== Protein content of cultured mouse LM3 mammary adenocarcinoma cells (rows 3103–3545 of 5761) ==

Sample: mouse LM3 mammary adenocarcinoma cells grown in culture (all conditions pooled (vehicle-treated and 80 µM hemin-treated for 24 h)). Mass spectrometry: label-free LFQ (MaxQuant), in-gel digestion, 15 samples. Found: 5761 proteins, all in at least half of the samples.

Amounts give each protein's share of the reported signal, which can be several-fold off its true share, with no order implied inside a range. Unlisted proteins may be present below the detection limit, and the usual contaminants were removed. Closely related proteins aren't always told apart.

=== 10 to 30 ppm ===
gene	accession	name
Aamp	Q3TJ22	Angio-associated migratory cell protein
Abcc1	O35379	Multidrug resistance-associated protein 1
Abhd12	Q99LR1	Lysophosphatidylserine lipase ABHD12
Abt1	Q9QYL7	Activator of basal transcription 1
Acad10	Q8K370	Acyl-CoA dehydrogenase family member 10
Acad11	Q80XL6	Acyl-CoA dehydrogenase family member 11
Acp5	Q05117	Tartrate-resistant acid phosphatase type 5
Acss2	Q9QXG4	Acetyl-coenzyme A synthetase, cytoplasmic
Afap1l2	Q5DTU0	Actin filament-associated protein 1-like 2
Agap3	Q8VHH5	Arf-GAP with GTPase, ANK repeat and PH domain-containing protein 3
Agfg2	Q80WC7	Arf-GAP domain and FG repeat-containing protein 2
Ahr	P30561	Aryl hydrocarbon receptor
Ahsa2	Q8N9S3	Activator of 90 kDa heat shock protein ATPase homolog 2
Aif1l	Q9EQX4	Allograft inflammatory factor 1-like
Akt1s1	Q9D1F4	Proline-rich AKT1 substrate 1
Aktip	Q64362	AKT-interacting protein
Alg5	Q9DB25	Dolichyl-phosphate beta-glucosyltransferase
Anapc4	Q91W96	Anaphase-promoting complex subunit 4
Ankle2	Q6P1H6	Ankyrin repeat and LEM domain-containing protein 2
Ankrd28	Q505D1	Serine/threonine-protein phosphatase 6 regulatory ankyrin repeat subunit A
Ano6	Q6P9J9	Anoctamin-6
Ap1g2	O88512	AP-1 complex subunit gamma-like 2
Apip	Q9WVQ5	Methylthioribulose-1-phosphate dehydratase
Aplp2	Q06335	Amyloid beta precursor like protein 2
App	P12023	Amyloid-beta precursor protein
Arfgef2	A2A5R2	Brefeldin A-inhibited guanine nucleotide-exchange protein 2
Arglu1	Q3UL36	Arginine and glutamate-rich protein 1
Arhgap35	Q91YM2	Rho GTPase-activating protein 35
Arhgef18	Q6P9R4	Rho guanine nucleotide exchange factor 18
Armc8	Q9DBR3	Armadillo repeat-containing protein 8
Armt1	A6H630	Damage-control phosphatase ARMT1
Arsa	P50428	Arylsulfatase A
Ascc2	Q91WR3	Activating signal cointegrator 1 complex subunit 2
Ass1	P16460	Argininosuccinate synthase
Atg3	Q9CPX6	Ubiquitin-like-conjugating enzyme ATG3
Atp6v0a1	Q9Z1G4	V-type proton ATPase 116 kDa subunit a 1
Aven	Q9D9K3	Cell death regulator Aven
Babam2	Q8K3W0	BRISC and BRCA1-A complex member 2
Bag5	Q8CI32	BAG family molecular chaperone regulator 5
Bcar1	Q61140	Breast cancer anti-estrogen resistance protein 1
Bckdhb	Q6P3A8	2-oxoisovalerate dehydrogenase subunit beta, mitochondrial
Bckdk	O55028	Branched-chain alpha-ketoacid dehydrogenase kinase
Bcs1l	Q9CZP5	Mitochondrial chaperone BCS1
Bles03	Q8VD62	UPF0696 protein C11orf68 homolog
Bloc1s5	Q8R015	Biogenesis of lysosome-related organelles complex 1 subunit 5
Brd2	Q7JJ13	Bromodomain-containing protein 2
Cactin	Q9CS00	Splicing factor Cactin
Carnmt1	Q80UY1	Carnosine N-methyltransferase
Cars2	Q8BYM8	Probable cysteine--tRNA ligase, mitochondrial
Cbr4	Q91VT4	3-oxoacyl-[acyl-carrier-protein] reductase
Cbx8	Q9QXV1	Chromobox protein homolog 8
Cct6b	Q61390	T-complex protein 1 subunit zeta-2
Cd9	P40240	CD9 antigen
Cdan1	Q8CC12	Codanin-1
Cdc34	Q8CFI2	Ubiquitin-conjugating enzyme E2 R1
Cdk5rap3	Q99LM2	CDK5 regulatory subunit-associated protein 3
Cdk7	Q03147	Cyclin-dependent kinase 7
Cdkn2c	Q60772	Cyclin-dependent kinase 4 inhibitor C
Cds2	Q99L43	Phosphatidate cytidylyltransferase 2
Cebpb	P28033	CCAAT/enhancer-binding protein beta
Cfap20	Q8BTU1	Cilia- and flagella-associated protein 20
Chi3l1	Q61362	Chitinase-3-like protein 1
Chka	O54804	Choline kinase alpha
Chmp1a	Q921W0	Charged multivesicular body protein 1a
Chmp1b2	Q9CQD4	Charged multivesicular body protein 1B2
Chmp5	Q9D7S9	Charged multivesicular body protein 5
Chrac1	Q9JKP8	Chromatin accessibility complex protein 1
Ciao2b	Q9D187	Cytosolic iron-sulfur assembly component 2B
Cisd3	B1AR13	CDGSH iron-sulfur domain-containing protein 3, mitochondrial
Cks1b	P61025	Cyclin-dependent kinases regulatory subunit 1
Clpb	Q60649	Mitochondrial disaggregase
Cmc1	Q9CPZ8	COX assembly mitochondrial protein homolog
Cnot3	Q8K0V4	CCR4-NOT transcription complex subunit 3
Cog5	Q8C0L8	Conserved oligomeric Golgi complex subunit 5
Cog7	Q3UM29	Conserved oligomeric Golgi complex subunit 7
Col18a1	P39061	Collagen alpha-1(XVIII) chain
Commd2	Q8BXC6	COMM domain-containing protein 2
Commd3	Q63829	COMM domain-containing protein 3
Coq5	Q9CXI0	2-methoxy-6-polyprenyl-1,4-benzoquinol methylase, mitochondrial
Cpped1	Q8BFS6	Serine/threonine-protein phosphatase CPPED1
Creld2	Q9CYA0	Protein disulfide isomerase Creld2
Crip1	P63254	Cysteine-rich protein 1
Ctc1	Q5SUQ9	CST complex subunit CTC1
Ctdp1	Q7TSG2	RNA polymerase II subunit A C-terminal domain phosphatase
Ctu2	Q3U308	Cytoplasmic tRNA 2-thiolation protein 2
Cwc15	Q9JHS9	Spliceosome-associated protein CWC15 homolog
Cyb5r4	Q3TDX8	Cytochrome b5 reductase 4
Cyld	Q80TQ2	Ubiquitin carboxyl-terminal hydrolase CYLD
Cyth2	P63034	Cytohesin-2
Dctpp1	Q9QY93	dCTP pyrophosphatase 1
Dcun1d5	Q9CXV9	DCN1-like protein 5
Ddx28	Q9CWT6	Probable ATP-dependent RNA helicase DDX28
Ddx49	Q4FZF3	Probable ATP-dependent RNA helicase DDX49
Dera	Q91YP3	Deoxyribose-phosphate aldolase
Derl1	Q99J56	Derlin-1
Dhcr7	O88455	7-dehydrocholesterol reductase
Dhx16	G3X8X0	Pre-mRNA-splicing factor ATP-dependent RNA helicase DHX16
Dis3l2	Q8CI75	DIS3-like exonuclease 2
Dlg3	P70175	Disks large homolog 3
Dnah2	P0C6F1	Dynein axonemal heavy chain 2
Dnajb12	Q9QYI4	DnaJ homolog subfamily B member 12
Dnajc3	Q91YW3	DnaJ homolog subfamily C member 3
Dph5	Q9CWQ0	Diphthine methyl ester synthase
Dpp7	Q9ET22	Dipeptidyl peptidase 2
Dpp9	Q8BVG4	Dipeptidyl peptidase 9
Dtd2	Q8BHA3	D-aminoacyl-tRNA deacylase 2
Dtnb	O70585	Dystrobrevin beta
Eed	Q921E6	Polycomb protein EED
Eif1ad	Q3THJ3	Probable RNA-binding protein EIF1AD
Eif4g3	Q80XI3	Eukaryotic translation initiation factor 4 gamma 3
Eipr1	Q8K0G5	EARP and GARP complex-interacting protein 1
Eloa	Q8CB77	Elongin-A
Eml1	Q05BC3	Echinoderm microtubule-associated protein-like 1
Eno3	P21550	Beta-enolase
Ephb4	P54761	Ephrin type-B receptor 4
Eral1	Q9CZU4	GTPase Era, mitochondrial
Erbin	Q80TH2	Erbin
Erg28	Q9ERY9	Ergosterol biosynthetic protein 28 homolog
Exoc5	Q3TPX4	Exocyst complex component 5
Exoc6b	A6H5Z3	Exocyst complex component 6B
Exosc1	Q9DAA6	Exosome complex component CSL4
Exosc5	Q9CRA8	Exosome complex component RRP46
Fadd	Q61160	FAS-associated death domain protein
Fads1	Q920L1	Acyl-CoA (8-3)-desaturase
Fahd2a	Q3TC72	Oxaloacetate tautomerase Fahd2a, mitochondrial
Fam107b	Q3TGF2	Protein FAM107B
Fam114a1	Q9D281	Protein Noxp20
Fam210a	Q8BGY7	Protein FAM210A
Farp2	D3Z4C0	FERM, RhoGEF and pleckstrin domain protein 2
Fbxo7	Q3U7U3	F-box only protein 7
Fech	P22315	Ferrochelatase, mitochondrial
Fer	P70451	Tyrosine-protein kinase Fer
Fermt1	P59113	Fermitin family homolog 1
Fkbp9	Q9Z247	Peptidyl-prolyl cis-trans isomerase FKBP9
Flad1	Q8R123	FAD synthase
Fn3krp	Q8K274	Ketosamine-3-kinase
Fnbp1l	Q8K012	Formin-binding protein 1-like
Fndc3b	Q6NWW9	Fibronectin type III domain-containing protein 3B
Foxc1	Q61572	Forkhead box protein C1
Fundc2	Q9D6K8	FUN14 domain-containing protein 2
Gabpb1	Q00420	GA-binding protein subunit beta-1
Galc	P54818	Galactocerebrosidase
Galnt3	P70419	Polypeptide N-acetylgalactosaminyltransferase 3
Gfm2	Q8R2Q4	Ribosome-releasing factor 2, mitochondrial
Gga1	Q8R0H9	ADP-ribosylation factor-binding protein GGA1
Glg1	Q61543	Golgi apparatus protein 1
Glmn	Q8BZM1	Glomulin
Gnai3	Q9DC51	Guanine nucleotide-binding protein G(i) subunit alpha-3
Gnpat	P98192	Dihydroxyacetone phosphate acyltransferase
Gnpnat1	Q9JK38	Glucosamine 6-phosphate N-acetyltransferase
Gpkow	Q56A08	G-patch domain and KOW motifs-containing protein
Grcc10	O35127	Protein C10
Gsk3a	Q2NL51	Glycogen synthase kinase-3 alpha
Gstt1	Q64471	Glutathione S-transferase theta-1
Gtf2b	P62915	Transcription initiation factor IIB
Gtf3c2	Q8BL74	General transcription factor 3C polypeptide 2
Gtf3c3	Q3TMP1	General transcription factor IIIC, polypeptide 3
Gtpbp10	Q8K013	GTP-binding protein 10
Guf1	Q8C3X4	Translation factor Guf1, mitochondrial
H2bu2/H2bc26	Q9D2U9	H2B.U histone 2
Haus5	Q9D786	HAUS augmin-like complex subunit 5
Hccs	P53702	Holocytochrome c-type synthase
Hdhd3	Q9CYW4	Haloacid dehalogenase-like hydrolase domain-containing protein 3
Hebp1	Q9R257	Heme-binding protein 1
Homer3	Q99JP6	Homer protein homolog 3
Hook1	Q8BIL5	Protein Hook homolog 1
Hsd17b7	O88736	3-keto-steroid reductase/17-beta-hydroxysteroid dehydrogenase 7
Hsdl1	Q8BTX9	Inactive hydroxysteroid dehydrogenase-like protein 1
Hspb8	Q9JK92	Heat shock protein beta-8
Hspg2	E9PZ16	Basement membrane-specific heparan sulfate proteoglycan core protein
Ifi204	P0DOV2	Interferon-activable protein 204
Ift22	Q9DAI2	Intraflagellar transport protein 22 homolog
Ikbkg	O88522	NF-kappa-B essential modulator
Il1a	P01582	Interleukin-1 alpha
Insr	P15208	Insulin receptor
IntS13	Q8QZV7	Integrator complex subunit 13
Ints4	Q8CIM8	Integrator complex subunit 4
Ints5	Q8CHT3	Integrator complex subunit 5
Ipo8	Q7TMY7	Importin-8
Irf3	P70671	Interferon regulatory factor 3
Isg20l2	Q3U1G5	Interferon-stimulated 20 kDa exonuclease-like 2
Isy1	Q69ZQ2	Pre-mRNA-splicing factor ISY1 homolog
Itfg1	Q99KW9	T-cell immunomodulatory protein
Itga5	P11688	Integrin alpha-5
Itsn2	Q9Z0R6	Intersectin-2
Jagn1	Q5XKN4	Protein jagunal homolog 1
Jak1	P52332	Tyrosine-protein kinase JAK1
Jakmip1	G3UYZ9	Janus kinase and microtubule interacting protein 1
Kdm2a	P59997	Lysine-specific demethylase 2A
Kdm3b	Q6ZPY7	Lysine-specific demethylase 3B
Kif27	Q7M6Z4	Kinesin-like protein KIF27
Kif3a	P28741	Kinesin-like protein KIF3A
Kif3b	Q61771	Kinesin-like protein KIF3B
Kri1	Q8VDQ9	Protein KRI1 homolog
Krtcap2	Q5RL79	Dolichyl-diphosphooligosaccharide--protein glycosyltransferase subunit KCP2
Kti12	Q9D1R2	Protein KTI12 homolog
Lage3	Q9CR70	EKC/KEOPS complex subunit Lage3
Lancl1	O89112	Glutathione S-transferase LANCL1
Lancl2	Q9JJK2	LanC-like protein 2
Lgalsl	Q8VED9	Galectin-related protein
Limd1	Q9QXD8	LIM domain-containing protein 1
Lpcat4	Q6NVG1	Lysophospholipid acyltransferase LPCAT4
Lrrc1	Q80VQ1	Leucine-rich repeat-containing protein 1
Lrrc8c	Q8R502	Volume-regulated anion channel subunit LRRC8C
Lrrfip2	Q91WK0	Leucine-rich repeat flightless-interacting protein 2
LRWD1	Q8BUI3	Leucine-rich repeat and WD repeat-containing protein 1
Lsm1	Q8VC85	U6 snRNA-associated Sm-like protein LSm1
Lsm5	P62322	U6 snRNA-associated Sm-like protein LSm5
Lsr	Q99KG5	Lipolysis-stimulated lipoprotein receptor
Luzp1	Q8R4U7	Leucine zipper protein 1
Lztfl1	Q9JHQ5	Leucine zipper transcription factor-like protein 1
Magt1	Q9CQY5	Dolichyl-diphosphooligosaccharide--protein glycosyltransferase subunit MAGT1
Maip1	Q8BHE8	m-AAA protease-interacting protein 1, mitochondrial
Map7d1	A2AJI0	MAP7 domain-containing protein 1
Mcat	Q8R3F5	Malonyl-CoA-acyl carrier protein transacylase, mitochondrial
Mcm3ap	Q9WUU9	Germinal-center associated nuclear protein
Mcrip1	Q3UGS4	Mapk-regulated corepressor-interacting protein 1
Mecp2	Q9Z2D6	Methyl-CpG-binding protein 2
Med17	Q8VCD5	Mediator of RNA polymerase II transcription subunit 17
Mettl26	Q9DCS2	Methyltransferase-like 26
Mfsd10	Q9D2V8	Major facilitator superfamily domain-containing protein 10
Mgst3	Q9CPU4	Glutathione S-transferase 3, mitochondrial
Mipep	A6H611	Mitochondrial intermediate peptidase
Morf4l1	P60762	Mortality factor 4-like protein 1
Mpc2	Q9D023	Mitochondrial pyruvate carrier 2
Mroh1	E0CZ22	Maestro heat-like repeat-containing protein family member 1
Mrpl48	Q8JZS9	Large ribosomal subunit protein mL48
Mrpl53	Q9D1H8	Large ribosomal subunit protein mL53
Mrpl54	Q9CPW3	Large ribosomal subunit protein mL54
Mrpl55	Q9CZ83	Large ribosomal subunit protein mL55
Mrpl58	Q8R035	Large ribosomal subunit protein mL62
Mrps17	Q9CQE3	Small ribosomal subunit protein uS17m
Mrps18b	Q99N84	Small ribosomal subunit protein mS40
Mrps21	P58059	Small ribosomal subunit protein bS21m
Mthfd2l	D3YZG8	Bifunctional methylenetetrahydrofolate dehydrogenase/cyclohydrolase 2, mitochondrial
Myd88	P22366	Myeloid differentiation primary response protein MyD88
Myl12b/Myl9	Q3THE2	Myosin regulatory light chain 12B
Myo6	Q64331	Unconventional myosin-VI
Myo7a	P97479	Unconventional myosin-VIIa
Naa30	Q8CES0	N-alpha-acetyltransferase 30
Naf1	Q3UMQ8	H/ACA ribonucleoprotein complex non-core subunit NAF1
Napg	Q9CWZ7	Gamma-soluble NSF attachment protein
Nbea	Q9EPN1	Neurobeachin
Nbn	Q9R207	Nibrin
Ncbp2	Q9CQ49	Nuclear cap-binding protein subunit 2
Ndufaf1	Q9CWX2	Complex I intermediate-associated protein 30, mitochondrial
Ndufaf5	A2APY7	Arginine-hydroxylase NDUFAF5, mitochondrial
Ndufb1	P0DN34	NADH dehydrogenase [ubiquinone] 1 beta subcomplex subunit 1
Ndufb3	Q9CQZ6	NADH dehydrogenase [ubiquinone] 1 beta subcomplex subunit 3
Ndufb6	Q3UIU2	NADH dehydrogenase [ubiquinone] 1 beta subcomplex subunit 6
Ndufs4	Q9CXZ1	NADH dehydrogenase [ubiquinone] iron-sulfur protein 4, mitochondrial
Ndufs5	Q99LY9	NADH dehydrogenase [ubiquinone] iron-sulfur protein 5
Nedd4l	Q8CFI0	E3 ubiquitin-protein ligase NEDD4-like
Nek3	Q9R0A5	Serine/threonine-protein kinase Nek3
Nelfe	P19426	Negative elongation factor E
Nfic	P70255	Nuclear factor 1 C-type
Nfxl1	E9Q8I7	Nuclear transcription factor, X-box binding-like 1
Nmd3	Q99L48	60S ribosomal export protein NMD3
Nme4	Q9WV84	Nucleoside diphosphate kinase, mitochondrial
Nmi	O35309	N-myc-interactor
Nr2c2ap	Q3TV70	Nuclear receptor 2C2-associated protein
Nsun5	Q8K4F6	28S rRNA (cytosine-C(5))-methyltransferase
Ntan1	Q64311	Protein N-terminal asparagine amidohydrolase
Ocln	Q61146	Occludin
Odf2l	Q9D478	Protein BCAP
Ormdl2	Q9CQZ0	ORM1-like protein 2
Ovca2	Q9D7E3	Esterase OVCA2
Oxr1	Q4KMM3	Oxidation resistance protein 1
Paip1	Q8VE62	Polyadenylate-binding protein-interacting protein 1
Pals1	Q9JLB2	Protein PALS1
Pard6b	Q9JK83	Partitioning defective 6 homolog beta
Patl1	Q3TC46	Protein PAT1 homolog 1
Paxbp1	P58501	PAX3- and PAX7-binding protein 1
Pccb	Q99MN9	Propionyl-CoA carboxylase beta chain, mitochondrial
Pcid2	Q8BFV2	PCI domain-containing protein 2
Pclo	Q9QYX7	Protein piccolo
Pcm1	Q9R0L6	Pericentriolar material 1 protein
Pdcd10	Q8VE70	Programmed cell death protein 10
Pdia5	Q921X9	Protein disulfide-isomerase A5
Pgs1	Q8BHF7	CDP-diacylglycerol--glycerol-3-phosphate 3-phosphatidyltransferase, mitochondrial
Phf6	Q9D4J7	PHD finger protein 6
Pi4k2a	Q2TBE6	Phosphatidylinositol 4-kinase type 2-alpha
Pick1	E9QAC6	Galectin
Pigk	Q9CXY9	GPI-anchor transamidase
Plbd2	Q3TCN2	Putative phospholipase B-like 2
Pld3	O35405	5'-3' exonuclease PLD3
Plscr2	Q9DCW2	Phospholipid scramblase 2
Pml	Q60953	Protein PML
Pnpo	Q91XF0	Pyridoxine-5'-phosphate oxidase
Pofut2	Q8VHI3	GDP-fucose protein O-fucosyltransferase 2
Pogz	Q8BZH4	Pogo transposable element with ZNF domain
Pold2	O35654	DNA polymerase delta subunit 2
Pole3	Q9JKP7	DNA polymerase epsilon subunit 3
Polr1f	Q78WZ7	DNA-directed RNA polymerase I subunit RPA43
Polr1g	Q76KJ5	DNA-directed RNA polymerase I subunit RPA34
Polr2d	Q9D7M8	DNA-directed RNA polymerase II subunit RPB4
Polr2g	P62488	DNA-directed RNA polymerase II subunit RPB7
Ppcs	Q8VDG5	Phosphopantothenate--cysteine ligase
Ppil2	Q9D787	RING-type E3 ubiquitin-protein ligase PPIL2
Ppp1r18	Q8BQ30	Phostensin
Ppp1r21	Q3TDD9	Protein phosphatase 1 regulatory subunit 21
Ppp2r5c	Q60996	Serine/threonine-protein phosphatase 2A 56 kDa regulatory subunit gamma isoform
Pqbp1	Q91VJ5	Polyglutamine-binding protein 1
Prkca	P20444	Protein kinase C alpha type
Prom2	Q3UUY6	Prominin-2
Prpf39	Q8K2Z2	Pre-mRNA-processing factor 39
Prune1	Q8BIW1	Exopolyphosphatase PRUNE1
Psmg2	Q9EST4	Proteasome assembly chaperone 2
Ptbp2	Q91Z31	Polypyrimidine tract-binding protein 2
Ptk2	P34152	Focal adhesion kinase 1
Ptpn2	Q06180	Tyrosine-protein phosphatase non-receptor type 2
Ptrhd1	D3Z4S3	Putative peptidyl-tRNA hydrolase PTRHD1
Q922M7	Q922M7	Ashwin
Rab11fip1	Q9D620	Rab11 family-interacting protein 1
Rab31	Q921E2	Ras-related protein Rab-31
Rabep2	Q91WG2	Rab GTPase-binding effector protein 2
Rabepk	Q8VCH5	Rab9 effector protein with kelch motifs
Raf1	Q99N57	RAF proto-oncogene serine/threonine-protein kinase
Rai14	Q9EP71	Ankycorbin
Ranbp10	Q6VN19	Ran-binding protein 10
Rbm42	Q91V81	RNA-binding protein 42
Rbm6	S4R1W5	RNA binding motif protein 6
Rbms1	Q91W59	RNA-binding motif, single-stranded-interacting protein 1
Rbx1	P62878	E3 ubiquitin-protein ligase RBX1
Relch	Q148V7	RAB11-binding protein RELCH
Retreg1	Q8VE91	Reticulophagy regulator 1
Rfk	Q8CFV9	Riboflavin kinase
Rfpl4b	J3QPR6	Ret finger protein-like 4B
Rfx1	P48377	MHC class II regulatory factor RFX1
Ric8a	Q3TIR3	Chaperone Ric-8A
Rida	P52760	2-iminobutanoate/2-iminopropanoate deaminase
Rimoc1	Q8BR90	RAB7A-interacting MON1-CCZ1 complex subunit 1
Rmdn3	Q3UJU9	Regulator of microtubule dynamics protein 3
Rnaset2b/Rnaset2a	C0HKG6	Ribonuclease T2-B
Rnf40	Q3U319	E3 ubiquitin-protein ligase BRE1B
Rock1	P70335	Rho-associated protein kinase 1
Rpe	Q8VEE0	Ribulose-phosphate 3-epimerase
Rpp25l	Q99JH1	Ribonuclease P protein subunit p25-like protein
Rpp38	Q80UU2	Ribonuclease P protein subunit p38
Rprd1a	Q8VDS4	Regulation of nuclear pre-mRNA domain-containing protein 1A
Rprd2	Q6NXI6	Regulation of nuclear pre-mRNA domain-containing protein 2
Rpusd4	Q9CWX4	Pseudouridylate synthase RPUSD4, mitochondrial
Rraga	Q80X95	Ras-related GTP-binding protein A
Rtkn	Q8C6B2	Rhotekin
Rwdd4	Q9CPR1	RWD domain-containing protein 4
Saal1	Q9D2C2	Protein SAAL1
Scarb1	Q61009	Scavenger receptor class B member 1
Scfd2	Q8BTY8	Sec1 family domain-containing protein 2
Sco1	Q5SUC9	Protein SCO1 homolog, mitochondrial
Sdr39u1	Q5M8N4	Epimerase family protein SDR39U1
Sec16a	E9QAT4	Protein transport protein Sec16A
Seh1l	Q8R2U0	Nucleoporin SEH1
Selenoi	Q80TA1	Ethanolaminephosphotransferase 1
Serpinb2	P12388	Plasminogen activator inhibitor 2, macrophage
Shoc2	O88520	Leucine-rich repeat protein SHOC-2
Sil1	Q9EPK6	Nucleotide exchange factor SIL1
Sirt6	P59941	NAD-dependent protein deacylase sirtuin-6
Skt	A2AQ25	Sickle tail protein
Slain2	Q8CI08	SLAIN motif-containing protein 2
Slc44a2	Q8BY89	Choline transporter-like protein 2
Slc5a5	Q99PN0	Sodium/iodide cotransporter
Slmap	Q3URD3	Sarcolemmal membrane-associated protein
Smad2	Q62432	Mothers against decapentaplegic homolog 2
Smyd2	Q8R5A0	N-lysine methyltransferase SMYD2
Snap29	Q9ERB0	Synaptosomal-associated protein 29
Snx15	Q91WE1	Sorting nexin-15
Snx8	Q8CFD4	Sorting nexin-8
Sord	Q64442	Sorbitol dehydrogenase
Sorl1	O88307	Sortilin-related receptor
Spats2	Q8K1N4	Spermatogenesis-associated serine-rich protein 2
Spint1	Q9R097	Kunitz-type protease inhibitor 1
Srgap2	Q91Z67	SLIT-ROBO Rho GTPase-activating protein 2
Srp19	Q9D7A6	Signal recognition particle 19 kDa protein
Ssh3	Q8K330	Protein phosphatase Slingshot homolog 3
Stat5b	P42232	Signal transducer and activator of transcription 5B
Stk38	Q91VJ4	Serine/threonine-protein kinase 38
Stk4	Q9JI11	Serine/threonine-protein kinase 4
Strbp	Q91WM1	Spermatid perinuclear RNA-binding protein
Strip1	Q8C079	Striatin-interacting protein 1
Stx7	O70439	Syntaxin-7
Sumf1	Q8R0F3	Formylglycine-generating enzyme
Surf1	P09925	Surfeit locus protein 1
Suz12	Q80U70	Polycomb protein Suz12
Synrg	Q5SV85	Synergin gamma
Szrd1	Q6NXN1	SUZ RNA-binding domain-containing
Tacc2	Q9JJG0	Transforming acidic coiled-coil-containing protein 2
Tacstd2	Q8BGV3	Tumor-associated calcium signal transducer 2
Tars3	Q8BLY2	Threonine--tRNA ligase 2, cytoplasmic
Tbc1d17	Q8BYH7	TBC1 domain family member 17
Tbce	Q8CIV8	Tubulin-specific chaperone E
Tbk1	Q9WUN2	Serine/threonine-protein kinase TBK1
Tdp1	Q8BJ37	Tyrosyl-DNA phosphodiesterase 1
Tefm	Q5SSK3	Transcription elongation factor, mitochondrial
Tfdp1	Q08639	Transcription factor Dp-1
Thap12	Q9CUX1	52 kDa repressor of the inhibitor of the protein kinase
Thumpd3	P97770	tRNA (guanine(6)-N(2))-methyltransferase THUMP3
Tia1	P52912	Cytotoxic granule associated RNA binding protein TIA1
Timm17a	Q9Z0V8	Mitochondrial import inner membrane translocase subunit Tim17-A
Timm29	Q8BGX2	Mitochondrial import inner membrane translocase subunit Tim29
Tma16	Q9CR02	Translation machinery-associated protein 16
Tmem126a	Q9D8Y1	Transmembrane protein 126A
Tmem9	Q9CR23	Proton-transporting V-type ATPase complex assembly regulator TMEM9
Tmx2	Q9D710	Thioredoxin-related transmembrane protein 2
Tmx4	Q8C0L0	Thioredoxin-related transmembrane protein 4
Tomm5	B1AXP6	Mitochondrial import receptor subunit TOM5 homolog
Tprn	A2AI08	Taperin
Tradd	Q3U0V2	Tumor necrosis factor receptor type 1-associated DEATH domain protein
Trim16	Q99PP9	Tripartite motif-containing protein 16
Tsen34	Q8BMZ5	tRNA-splicing endonuclease subunit Sen34
Tsr2	Q8C8T8	Pre-rRNA-processing protein TSR2 homolog
Tubb3	Q9ERD7	Tubulin beta-3 chain
Tubgcp2	Q921G8	Gamma-tubulin complex component 2
Tut7	Q5BLK4	Terminal uridylyltransferase 7
Txlna	Q6PAM1	Alpha-taxilin
Txn2	P97493	Thioredoxin, mitochondrial
Ube2e3/Ube2e1/Ube2e2	P52483	Ubiquitin-conjugating enzyme E2 E3
Ube2q1	Q7TSS2	Ubiquitin-conjugating enzyme E2 Q1
Ubfd1	Q78JW9	Ubiquitin domain-containing protein UBFD1
Ubxn6	Q99PL6	UBX domain-containing protein 6
Uckl1	Q91YL3	Uridine-cytidine kinase-like 1
Uri1	Q3TLD5	Unconventional prefoldin RPB5 interactor
Vangl2	Q91ZD4	Vang-like protein 2
Vars2	Q3U2A8	Valine--tRNA ligase, mitochondrial
Virma	A2AIV2	Protein virilizer homolog
Vkorc1l1	Q6TEK5	Vitamin K epoxide reductase complex subunit 1-like protein 1
Vps53	Q8CCB4	Vacuolar protein sorting-associated protein 53 homolog
Wars2	Q9CYK1	Tryptophan--tRNA ligase, mitochondrial
Wasf2	Q8BH43	Actin-binding protein WASF2
Wdr11	Q8K1X1	WD repeat-containing protein 11
Wdr70	Q3TWF6	WD repeat-containing protein 70
Wipi2	Q80W47	WD repeat domain phosphoinositide-interacting protein 2
Wtap	Q9ER69	Pre-mRNA-splicing regulator WTAP
Zbtb8os	Q505B7	Protein archease
Zc3h4	Q6ZPZ3	Zinc finger CCCH domain-containing protein 4
Zc3h7b	F8VPP8	Zinc finger CCCH type containing 7B
Zc3hc1	Q80YV2	Zinc finger C3HC-type protein 1
Znf143	O70230	Zinc finger protein 143
Znf326	O88291	DBIRD complex subunit ZNF326
Znf48	Q3US17	Zinc finger protein 48
Znf598	Q80YR4	E3 ubiquitin-protein ligase ZNF598
Znf638	Q61464	Zinc finger protein 638
Znrd2	P56873	Protein ZNRD2
Zranb2	Q9R020	Zinc finger Ran-binding domain-containing protein 2